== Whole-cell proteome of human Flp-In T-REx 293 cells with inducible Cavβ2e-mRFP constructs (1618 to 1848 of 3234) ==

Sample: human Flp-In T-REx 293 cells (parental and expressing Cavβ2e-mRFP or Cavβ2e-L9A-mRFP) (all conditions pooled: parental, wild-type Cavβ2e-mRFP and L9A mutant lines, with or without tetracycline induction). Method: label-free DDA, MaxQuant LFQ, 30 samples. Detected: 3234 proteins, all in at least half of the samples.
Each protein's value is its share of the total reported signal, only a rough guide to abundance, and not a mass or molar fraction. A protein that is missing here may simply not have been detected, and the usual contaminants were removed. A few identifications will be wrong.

1618. VAPA, Vesicle-associated membrane protein-associated protein A [98 ppm]
1619. TPP1, Tripeptidyl-peptidase 1 [98 ppm]
1620. CEBPZ, CCAAT/enhancer-binding protein zeta [97 ppm]
1621. UBL4A, Ubiquitin-like protein 4A [97 ppm]
1622. ACOX1, Peroxisomal acyl-coenzyme A oxidase 1 [97 ppm]
1623. CISD1, CDGSH iron-sulfur domain-containing protein 1 [97 ppm]
1624. CMAS, N-acylneuraminate cytidylyltransferase [97 ppm]
1625. IGF2BP2, Insulin-like growth factor 2 mRNA-binding protein 2 [97 ppm]
1626. GATAD2B, Transcriptional repressor p66-beta [97 ppm]
1627. PRP4K, Serine/threonine-protein kinase PRP4 homolog [97 ppm]
1628. PRKRA, Interferon-inducible double-stranded RNA-dependent protein kinase activator A [97 ppm]
1629. RHEB, GTP-binding protein Rheb [97 ppm]
1630. CIAO2B, Cytosolic iron-sulfur assembly component 2B [97 ppm]
1631. MRPS30, Large ribosomal subunit protein mL65 [97 ppm]
1632. CNOT9, CCR4-NOT transcription complex subunit 9 [96 ppm]
1633. UGP2, UTP--glucose-1-phosphate uridylyltransferase [96 ppm]
1634. ILVBL, 2-hydroxyacyl-CoA lyase 2 [96 ppm]
1635. BRCC3, Lys-63-specific deubiquitinase BRCC36 [96 ppm]
1636. ACADVL, Very long-chain specific acyl-CoA dehydrogenase, mitochondrial [96 ppm]
1637. GTPBP4, GTP-binding protein 4 [96 ppm]
1638. NTMT1, N-terminal Xaa-Pro-Lys N-methyltransferase 1 [96 ppm]
1639. NUP107, Nuclear pore complex protein Nup107 [96 ppm]
1640. SUCLA2, Succinate--CoA ligase [ADP-forming] subunit beta, mitochondrial [96 ppm]
1641. RNASEH2A, Ribonuclease H2 subunit A [96 ppm]
1642. CKS2, Cyclin-dependent kinases regulatory subunit 2 [96 ppm, detected in 29 of 30]
1643. ECPAS, Proteasome adapter and scaffold protein ECM29 [96 ppm]
1644. AIF1L, Allograft inflammatory factor 1-like [96 ppm]
1645. MRPS34, Small ribosomal subunit protein mS34 [96 ppm]
1646. GIGYF2, GRB10-interacting GYF protein 2 [96 ppm]
1647. TOP1, DNA topoisomerase 1 [95 ppm]
1648. PPP1R2/PPP1R2B, Protein phosphatase inhibitor 2 [95 ppm]
1649. VTA1, Vacuolar protein sorting-associated protein VTA1 homolog [95 ppm]
1650. NUP153, Nuclear pore complex protein Nup153 [95 ppm]
1651. POFUT1, GDP-fucose protein O-fucosyltransferase 1 [95 ppm]
1652. C12orf57, Protein C10 [95 ppm]
1653. FNTA, Protein farnesyltransferase/geranylgeranyltransferase type-1 subunit alpha [95 ppm]
1654. TMEM11, Transmembrane protein 11, mitochondrial [95 ppm]
1655. MAPRE2, Microtubule-associated protein RP/EB family member 2 [95 ppm]
1656. POLR2D, DNA-directed RNA polymerase II subunit RPB4 [95 ppm]
1657. MTA1, Metastasis-associated protein MTA1 [95 ppm]
1658. NRBP1, Nuclear receptor-binding protein [95 ppm]
1659. AATF, Protein AATF [95 ppm]
1660. MPHOSPH10, U3 small nucleolar ribonucleoprotein protein MPP10 [95 ppm]
1661. SCO2, Protein SCO2 homolog, mitochondrial [94 ppm]
1662. AURKB, Aurora kinase B [94 ppm]
1663. SCRN1, Secernin-1 [94 ppm]
1664. PDCD2L, Programmed cell death protein 2-like [94 ppm]
1665. HSDL2, Hydroxysteroid dehydrogenase-like protein 2 [94 ppm]
1666. NUCB2, Nucleobindin-2 [94 ppm]
1667. CFDP1, Craniofacial development protein 1 [94 ppm]
1668. PPP3R1, Calcineurin subunit B type 1 [94 ppm]
1669. VPS25, Vacuolar protein-sorting-associated protein 25 [94 ppm]
1670. COA3, Cytochrome c oxidase assembly factor 3 homolog, mitochondrial [94 ppm, detected in 26 of 30]
1671. ADISSP, Adipose-secreted signaling protein [94 ppm]
1672. NDUFA6, NADH dehydrogenase [ubiquinone] 1 alpha subcomplex subunit 6 [94 ppm, detected in 23 of 30]
1673. TBCD, Tubulin-specific chaperone D [94 ppm]
1674. ASAH1, Acid ceramidase [94 ppm, detected in 29 of 30]
1675. DPH5, Diphthine methyl ester synthase [94 ppm]
1676. HEBP2, Heme-binding protein 2 [94 ppm]
1677. DNAJA3, DnaJ homolog subfamily A member 3, mitochondrial [93 ppm]
1678. PSMD9, 26S proteasome non-ATPase regulatory subunit 9 [93 ppm, detected in 29 of 30]
1679. UBE2T, Ubiquitin-conjugating enzyme E2 T [93 ppm]
1680. MRPL4, Large ribosomal subunit protein uL4m [93 ppm]
1681. RABGGTA, Geranylgeranyl transferase type-2 subunit alpha [93 ppm, detected in 29 of 30]
1682. SEC22B, Vesicle-trafficking protein SEC22b [93 ppm]
1683. QRICH1, Transcriptional regulator QRICH1 [93 ppm]
1684. LYPLA1, Acyl-protein thioesterase 1 [93 ppm, detected in 28 of 30]
1685. NRDC, Nardilysin [93 ppm]
1686. FLOT2, Flotillin-2 [93 ppm]
1687. ATP6V1G1, V-type proton ATPase subunit G 1 [93 ppm]
1688. ZC3H15, Zinc finger CCCH domain-containing protein 15 [93 ppm]
1689. RPAP3, RNA polymerase II-associated protein 3 [93 ppm]
1690. NUP160, Nuclear pore complex protein Nup160 [93 ppm]
1691. CCNK, Cyclin-K [93 ppm]
1692. NKRF, NF-kappa-B-repressing factor [93 ppm]
1693. RBM15, RNA-binding protein 15 [93 ppm]
1694. NUDT12, NAD-capped RNA hydrolase NUDT12 [93 ppm]
1695. YRDC, Threonylcarbamoyl-AMP synthase [92 ppm]
1696. RNASEH2B, Ribonuclease H2 subunit B [92 ppm]
1697. H1-2, Histone H1.2 [92 ppm, detected in 19 of 30]
1698. GFM1, Elongation factor G, mitochondrial [92 ppm]
1699. LRWD1, Leucine-rich repeat and WD repeat-containing protein 1 [92 ppm]
1700. DAP3, Small ribosomal subunit protein mS29 [92 ppm]
1701. SUPT6H, Transcription elongation factor SPT6 [92 ppm]
1702. VAPB, Vesicle-associated membrane protein-associated protein B/C [92 ppm]
1703. ACOT13, Acyl-coenzyme A thioesterase 13 [92 ppm, detected in 28 of 30]
1704. PTGES2, Prostaglandin E synthase 2 [92 ppm]
1705. DDX23, Probable ATP-dependent RNA helicase DDX23 [92 ppm]
1706. RABL6, Rab-like protein 6 [92 ppm]
1707. POLD1, DNA polymerase delta catalytic subunit [92 ppm]
1708. KIF23, Kinesin-like protein KIF23 [92 ppm, detected in 29 of 30]
1709. CLPP, ATP-dependent Clp protease proteolytic subunit, mitochondrial [91 ppm]
1710. IDH3G, Isocitrate dehydrogenase [NAD] subunit gamma, mitochondrial [91 ppm]
1711. RBBP9, Serine hydrolase RBBP9 [91 ppm]
1712. INA, Alpha-internexin [91 ppm]
1713. MRPL54, Large ribosomal subunit protein mL54 [91 ppm, detected in 21 of 30]
1714. PUM3, Pumilio homolog 3 [91 ppm]
1715. CWC27, Spliceosome-associated protein CWC27 homolog [91 ppm, detected in 29 of 30]
1716. UBXN4, UBX domain-containing protein 4 [91 ppm]
1717. WDR75, WD repeat-containing protein 75 [91 ppm]
1718. TUBB3, Tubulin beta-3 chain [91 ppm]
1719. CDC73, Parafibromin [91 ppm]
1720. PLCG1, 1-phosphatidylinositol 4,5-bisphosphate phosphodiesterase gamma-1 [91 ppm]
1721. GCLM, Glutamate--cysteine ligase regulatory subunit [91 ppm]
1722. PRKCI, Protein kinase C iota type [91 ppm]
1723. FAF1, FAS-associated factor 1 [90 ppm]
1724. OGA, Protein O-GlcNAcase [90 ppm]
1725. CTNNB1, Catenin beta-1 [90 ppm]
1726. PLIN3, Perilipin-3 [90 ppm]
1727. AGL, Glycogen debranching enzyme [90 ppm]
1728. ARMC1, Armadillo repeat-containing protein 1 [90 ppm, detected in 24 of 30]
1729. UFD1, Ubiquitin recognition factor in ER-associated degradation protein 1 [90 ppm]
1730. PPIL4, Peptidyl-prolyl cis-trans isomerase-like 4 [90 ppm]
1731. IMPA1, Inositol monophosphatase 1 [90 ppm]
1732. DTYMK, Thymidylate kinase [90 ppm]
1733. RAD21, Double-strand-break repair protein rad21 homolog [90 ppm]
1734. FLOT1, Flotillin-1 [89 ppm]
1735. GSK3A, Glycogen synthase kinase-3 alpha [89 ppm]
1736. GSS, Glutathione synthetase [89 ppm]
1737. NIPSNAP3A, Protein NipSnap homolog 3A [89 ppm, detected in 26 of 30]
1738. DCUN1D1, DCN1-like protein 1 [89 ppm]
1739. PSPH, Phosphoserine phosphatase [89 ppm]
1740. CTNND1, Catenin delta-1 [89 ppm]
1741. GOLPH3, Golgi phosphoprotein 3 [89 ppm]
1742. EIF2B5, Translation initiation factor eIF2B subunit epsilon [89 ppm]
1743. MSI2, RNA-binding protein Musashi homolog 2 [89 ppm]
1744. ATP6V1F, V-type proton ATPase subunit F [88 ppm]
1745. PAK4, Serine/threonine-protein kinase PAK 4 [88 ppm]
1746. CSNK2A2, Casein kinase II subunit alpha' [88 ppm]
1747. CCDC6, Coiled-coil domain-containing protein 6 [88 ppm]
1748. AHCYL1, S-adenosylhomocysteine hydrolase-like protein 1 [88 ppm]
1749. SRSF4, Serine/arginine-rich splicing factor 4 [88 ppm]
1750. ZYX, Zyxin [88 ppm]
1751. GSKIP, GSK3B-interacting protein [88 ppm, detected in 28 of 30]
1752. SQSTM1, Sequestosome-1 [88 ppm]
1753. UTP4, U3 small nucleolar RNA-associated protein 4 homolog [88 ppm]
1754. CRMP1, Dihydropyrimidinase-related protein 1 [88 ppm]
1755. SMCHD1, Structural maintenance of chromosomes flexible hinge domain-containing protein 1 [88 ppm]
1756. MTHFD1L, Monofunctional C1-tetrahydrofolate synthase, mitochondrial [88 ppm]
1757. SPR, Sepiapterin reductase [88 ppm]
1758. COPS7A, COP9 signalosome complex subunit 7a [88 ppm]
1759. EXOSC6, Exosome complex component MTR3 [88 ppm]
1760. USP39, Ubiquitin carboxyl-terminal hydrolase 39 [88 ppm]
1761. ZW10, Centromere/kinetochore protein zw10 homolog [87 ppm]
1762. CUL4B, Cullin-4B [87 ppm]
1763. BZW2, eIF5-mimic protein 1 [87 ppm]
1764. FIS1, Mitochondrial fission 1 protein [87 ppm]
1765. SENP3, Sentrin-specific protease 3 [87 ppm]
1766. CTR9, RNA polymerase-associated protein CTR9 homolog [87 ppm]
1767. NUP85, Nuclear pore complex protein Nup85 [87 ppm]
1768. UNC119B, Protein unc-119 homolog B [87 ppm]
1769. TRMT1L, tRNA (guanine(27)-N(2))-dimethyltransferase [87 ppm]
1770. SNX2, Sorting nexin-2 [87 ppm]
1771. SCIN, Scinderin [87 ppm, detected in 28 of 30]
1772. ASF1B, Histone chaperone ASF1B [87 ppm, detected in 26 of 30]
1773. SRPRA, Signal recognition particle receptor subunit alpha [87 ppm]
1774. HMGN5, High mobility group nucleosome-binding domain-containing protein 5 [87 ppm, detected in 29 of 30]
1775. SH3GL1, Endophilin-A2 [87 ppm]
1776. TMEM33, Transmembrane protein 33 [87 ppm, detected in 29 of 30]
1777. LAGE3, EKC/KEOPS complex subunit LAGE3 [87 ppm, detected in 28 of 30]
1778. MDC1, Mediator of DNA damage checkpoint protein 1 [87 ppm]
1779. MRPS9, Small ribosomal subunit protein uS9m [87 ppm]
1780. SLC25A4, ADP/ATP translocase 1 [87 ppm, detected in 29 of 30]
1781. NOC2L, Nucleolar complex protein 2 homolog [87 ppm]
1782. FAHD1, Oxaloacetate tautomerase FAHD1, mitochondrial [87 ppm]
1783. TCEA1, Transcription elongation factor A protein 1 [87 ppm]
1784. PARN, Poly(A)-specific ribonuclease PARN [86 ppm]
1785. PPP3CA, Protein phosphatase 3 catalytic subunit alpha [86 ppm, detected in 29 of 30]
1786. PTPN1, Tyrosine-protein phosphatase non-receptor type 1 [86 ppm]
1787. PPP1R7, Protein phosphatase 1 regulatory subunit 7 [86 ppm]
1788. HIGD1A/HIGD1C, HIG1 domain family member 1A, mitochondrial [86 ppm, detected in 19 of 30]
1789. AP2A1, AP-2 complex subunit alpha-1 [86 ppm]
1790. RPRD1A, Regulation of nuclear pre-mRNA domain-containing protein 1A [86 ppm]
1791. CRK, Adapter molecule crk [86 ppm]
1792. TWF1, Twinfilin-1 [86 ppm]
1793. STK39, STE20/SPS1-related proline-alanine-rich protein kinase [86 ppm]
1794. PDCD11, Protein RRP5 homolog [86 ppm]
1795. CUL4A, Cullin-4A [85 ppm]
1796. BABAM2, BRISC and BRCA1-A complex member 2 [85 ppm]
1797. NME3, Nucleoside diphosphate kinase 3 [85 ppm]
1798. TERF2IP, Telomeric repeat-binding factor 2-interacting protein 1 [85 ppm, detected in 29 of 30]
1799. RABEP1, Rab GTPase-binding effector protein 1 [85 ppm, detected in 29 of 30]
1800. UGDH, UDP-glucose 6-dehydrogenase [85 ppm]
1801. MAPK3, Mitogen-activated protein kinase 3 [85 ppm]
1802. RRP15, RRP15-like protein [85 ppm]
1803. CCNB1, G2/mitotic-specific cyclin-B1 [85 ppm]
1804. RAB35, Ras-related protein Rab-35 [85 ppm]
1805. PELO, Protein pelota homolog [85 ppm]
1806. UBQLN2, Ubiquilin-2 [85 ppm, detected in 27 of 30]
1807. RHOT2, Mitochondrial Rho GTPase 2 [85 ppm]
1808. SCFD1, Sec1 family domain-containing protein 1 [85 ppm]
1809. DCTN3, Dynactin subunit 3 [85 ppm]
1810. DDI2, Protein DDI1 homolog 2 [84 ppm]
1811. CKAP4, Cytoskeleton-associated protein 4 [84 ppm]
1812. GLYR1, Cytokine-like nuclear factor N-PAC [84 ppm]
1813. NOB1, RNA-binding protein NOB1 [84 ppm]
1814. ACO1, Cytoplasmic aconitate hydratase [84 ppm]
1815. MCCC2, Methylcrotonoyl-CoA carboxylase beta chain, mitochondrial [84 ppm]
1816. PRKAB1, 5'-AMP-activated protein kinase subunit beta-1 [84 ppm, detected in 24 of 30]
1817. PUS1, Pseudouridylate synthase 1 homolog [84 ppm]
1818. PKN2, Serine/threonine-protein kinase N2 [84 ppm]
1819. ARF6, ADP-ribosylation factor 6 [84 ppm]
1820. ACOT9, Acyl-coenzyme A thioesterase 9, mitochondrial [84 ppm]
1821. ZNF428, Zinc finger protein 428 [83 ppm]
1822. RAB3GAP1, Rab3 GTPase-activating protein catalytic subunit [83 ppm]
1823. GNL1, Guanine nucleotide-binding protein-like 1 [83 ppm]
1824. MRPL53, Large ribosomal subunit protein mL53 [83 ppm]
1825. PRIM1, DNA primase small subunit [83 ppm]
1826. RAB2A, Ras-related protein Rab-2A [83 ppm]
1827. CLPX, ATP-dependent clpX-like chaperone, mitochondrial [83 ppm]
1828. ILKAP, Integrin-linked kinase-associated serine/threonine phosphatase 2C [83 ppm]
1829. ELOF1, Transcription elongation factor 1 homolog [83 ppm, detected in 23 of 30]
1830. NXN, Nucleoredoxin [83 ppm]
1831. CPT2, Carnitine O-palmitoyltransferase 2, mitochondrial [82 ppm]
1832. CD9, CD9 antigen [82 ppm, detected in 17 of 30]
1833. GBA1, Lysosomal acid glucosylceramidase [82 ppm]
1834. NDUFB5, NADH dehydrogenase [ubiquinone] 1 beta subcomplex subunit 5, mitochondrial [82 ppm]
1835. ELP1, Elongator complex protein 1 [82 ppm]
1836. GTF2F1, General transcription factor IIF subunit 1 [82 ppm]
1837. DSP, Desmoplakin [82 ppm]
1838. LARP4B, La-related protein 4B [82 ppm]
1839. ABCF3, ATP-binding cassette sub-family F member 3 [82 ppm]
1840. POLA1, DNA polymerase alpha catalytic subunit [82 ppm]
1841. TMED4, Transmembrane emp24 domain-containing protein 4 [81 ppm]
1842. EHD1, EH domain-containing protein 1 [81 ppm, detected in 26 of 30]
1843. MRFAP1, MORF4 family-associated protein 1 [81 ppm]
1844. TXNL4A, Thioredoxin-like protein 4A [81 ppm]
1845. PPP1R8, Nuclear inhibitor of protein phosphatase 1 [81 ppm]
1846. NABP2, SOSS complex subunit B1 [81 ppm, detected in 24 of 30]
1847. RPS6KA3, Ribosomal protein S6 kinase alpha-3 [81 ppm]
1848. FAIM, Fas apoptotic inhibitory molecule 1 [81 ppm, detected in 28 of 30]